KCNA1 Potassium voltage-gated channel subfamily A member 1, Homo sapiens

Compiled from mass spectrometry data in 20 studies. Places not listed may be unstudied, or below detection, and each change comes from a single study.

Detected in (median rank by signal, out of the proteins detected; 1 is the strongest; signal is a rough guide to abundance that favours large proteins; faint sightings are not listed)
* occipital cortex  rank 810 of 3800 (1 study)
* parietal cortex  rank 860 of 3700 (1 study)
* substantia nigra  rank 1100 of 5200 (1 study)
* brain  rank 1400 of 4700 (3 studies, 470 to 2800)
* Purkinje cells  rank 1300 of 3400 (1 study)
* temporal cortex  rank 1900 of 4800 (2 studies, 840 to 2900)
* cerebellum  rank 1700 of 3800 (3 studies, 1400 to 2300)
* white matter  rank 2100 of 5200 (2 studies, 1100 to 3000)
* temporal lobe  rank 2000 of 3800 (1 study)
* motor cortex  rank 1800 of 3000 (1 study)
* cerebral cortex  rank 2500 of 5500 (4 studies, 810 to 3500)
* frontal cortex  rank 2500 of 5300 (2 studies, 1500 to 3500)
* brainstem  rank 2300 of 4000 (1 study)
* prefrontal cortex  rank 4000 of 8500 (1 study)

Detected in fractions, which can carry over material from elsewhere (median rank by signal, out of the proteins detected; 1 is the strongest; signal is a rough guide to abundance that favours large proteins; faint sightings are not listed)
* brain white matter, myelin  rank 730 of 4600 (1 study)

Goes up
* frontal cortex tissue homogenates from human donors | Alzheimer's disease (Braak 4-6) vs non-demented controls (Braak 0-3) | 1.6x (n=30)

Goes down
* laser-microdissected grey matter of temporal cortex from human post-mortem brain | semantic dementia vs non-demented controls | 1.8x (n=22)

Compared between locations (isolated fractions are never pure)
* cortical brain tissue of healthy adult humans | isolated cerebral vessels vs bulk cortical tissue | 17x lower (n=4)